**Culture supernatant proteins of a Pseudomonas aeruginosa PA14 lasI/rhlI double mutant compared with wild type**

The lasI and rhlI genes encode the synthases of the acyl-homoserine lactone signals 3-oxo-C12-HSL and C4-HSL, which drive the Las and Rhl quorum-sensing circuits of P. aeruginosa. A double mutant lacking both genes cannot produce these signals. The mutant and wild-type PA14, both given DMSO vehicle, were grown for 18 h in minimal medium, and the proteins in their cell-free supernatants were compared.

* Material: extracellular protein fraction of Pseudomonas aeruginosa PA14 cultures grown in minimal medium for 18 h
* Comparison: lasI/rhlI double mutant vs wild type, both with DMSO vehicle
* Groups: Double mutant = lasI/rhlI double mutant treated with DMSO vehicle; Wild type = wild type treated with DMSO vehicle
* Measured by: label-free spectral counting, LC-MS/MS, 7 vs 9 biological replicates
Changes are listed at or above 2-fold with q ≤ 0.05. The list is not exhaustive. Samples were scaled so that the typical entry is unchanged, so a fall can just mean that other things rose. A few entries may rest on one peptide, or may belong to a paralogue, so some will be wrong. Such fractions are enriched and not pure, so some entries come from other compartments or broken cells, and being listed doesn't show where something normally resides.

Of 916 proteins compared, 37 were higher and 14 lower in “Double mutant” than in “Wild type”.

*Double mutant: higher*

| id | name | fold change | replicates agreeing |
| --- | --- | --- | --- |
| UXO64995.1 | hypothetical protein N8E93_06735 | 12× | 7/7 |
| UXO62084.1 | bifunctional succinylornithine transaminase/acetylornithine aminotransferase | 8.5× | 7/7 |
| UXO41385.1 | DUF4398 domain-containing protein | 7.3× | 7/7 |
| UXO35621.1 | alginate O-acetyltransferase AlgF | 6.8× | 7/7 |
| UXO35537.1 | Cluster of 3-deoxy-8-phosphooctulonate synthase | 6.2× | 7/7 |
| UXO62481.1 | histidinol dehydrogenase | 5.8× | 7/7 |
| UXO62122.1 | DUF2059 domain-containing protein | 5.5× | 7/7 |
| EOT09835.1 | hypothetical protein CIA_05040 | 5.4× | 7/7 |
| EOT14092.1 | hypothetical protein CIA_02381 | 4.9× | 7/7 |
| UXO53661.1 | 3-phosphoglycerate kinase | 3.8× | 7/7 |
| UXO49824.1 | asparaginase | 3.4× | 7/7 |
| UXO66098.1 | aliphatic sulfonate ABC transporter substrate-binding protein | 3.4× | 7/7 |
| UXO42218.1 | esterase TesA | 3.4× | 7/7 |
| EOT10411.1 | chaperone surA | 3.3× | 7/7 |
| UXO41253.1 | peptidoglycan DD-metalloendopeptidase family protein | 3.1× | 7/7 |
| EOT18684.1 | molybdate ABC transporter, periplasmic molybdate-binding protein | 3× | 7/7 |
| UXO51646.1 | YdbL family protein | 3× | 7/7 |
| UXO32500.1 | Tol-Pal system beta propeller repeat protein TolB | 2.9× | 7/7 |
| WP_003087811.1 | ATP-dependent zinc protease | 2.9× | 7/7 |
| UXO47514.1 | sulfonate ABC transporter substrate-binding protein | 2.8× | 7/7 |
| UXO46694.1 | 50S ribosomal protein L22 | 2.7× | 7/7 |
| UXO61976.1 | 4-hydroxy-tetrahydrodipicolinate synthase | 2.7× | 7/7 |
| UXO54336.1 | hypothetical protein N8E95_12740 | 2.6× | 7/7 |
| UXO33804.1 | C4-dicarboxylate TRAP substrate-binding protein DctP | 2.6× | 7/7 |
| WP_011666768.1 | Cluster of MBG domain-containing protein | 2.5× | 7/7 |
| UXO39467.1 | 50S ribosomal protein L9 | 2.5× | 7/7 |
| UXO62534.1 | Cluster of ABC transporter substrate-binding protein | 2.5× | 7/7 |
| EOT10342.1 | hypothetical protein CIA_04390 | 2.5× | 7/7 |
| UXO47233.1 | 50S ribosomal protein L19 | 2.4× | 7/7 |
| UXO34002.1 | phosphate ABC transporter substrate-binding protein PstS | 2.4× | 7/7 |
| UXO36205.1 | ACP S-malonyltransferase | 2.3× | 7/7 |
| EOT10524.1 | malate synthase G | 2.2× | 7/7 |
| UXO47301.1 | DUF4197 domain-containing protein | 2.2× | 7/7 |
| UXO61351.1 | DUF4892 domain-containing protein | 2.2× | 7/7 |
| UXO65822.1 | L,D-transpeptidase family protein | 2.2× | 7/7 |
| UXO42491.1 | ABC transporter substrate-binding protein | 2.1× | 7/7 |
| UXO46679.1 | 50S ribosomal protein L1 | 2.1× | 7/7 |

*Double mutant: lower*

| id | protein name | fold change | replicates agreeing |
| --- | --- | --- | --- |
| WP_003086731.1 | Cluster of MULTISPECIES: serralysin family metalloprotease AprA | 120× | 7/7 |
| UXO47252.1 | Cluster of M4 family elastase LasB | 7.5× | 7/7 |
| WP_003137348.1 | Cluster of MULTISPECIES: ImpA family metalloprotease | 4.6× | 7/7 |
| UXO31680.1 | polysaccharide lyase family 7 protein | 4.5× | 7/7 |
| EOT22105.1 | hypothetical protein CIA_00433 | 4.2× | 7/7 |
| UXO62126.1 | chitin-binding protein CbpD | 3.1× | 7/7 |
| UXO55993.1 | Cluster of flagellar hook-associated protein FlgK | 2.4× | 7/7 |
| UXO53727.1 | 30S ribosomal protein S1 | 2.3× | 7/7 |
| UXO50907.1 | 50S ribosomal protein L21 | 2.2× | 7/7 |
| EOT21121.1 | hypothetical protein CIA_01300 | 2.1× | 7/7 |
| UXO32434.1 | collagen-like protein | 2× | 7/7 |
| htpG | Chaperone protein HtpG | 2× | 7/7 |
| WP_003088871.1 | Cluster of MULTISPECIES: DUF4142 domain-containing protein | 2× | 7/7 |

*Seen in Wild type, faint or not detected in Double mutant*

| gene or accession | description | replicates detected |
| --- | --- | --- |
| UXO55817.1 | Cluster of hypothetical protein N8E91_19715 | 9/9 |

The proteins lower in the mutant include well-known quorum-sensing-controlled exoproteins: alkaline protease AprA, elastase LasB, the ImpA metalloprotease and chitin-binding protein CbpD. Many proteins higher in the mutant are normally cytoplasmic, such as histidinol dehydrogenase, 3-deoxy-8-phosphooctulonate synthase, phosphoglycerate kinase and several ribosomal proteins. In a culture supernatant this may reflect greater release or leakage of cell contents rather than active secretion, and may also partly reflect less degradation by the secreted proteases.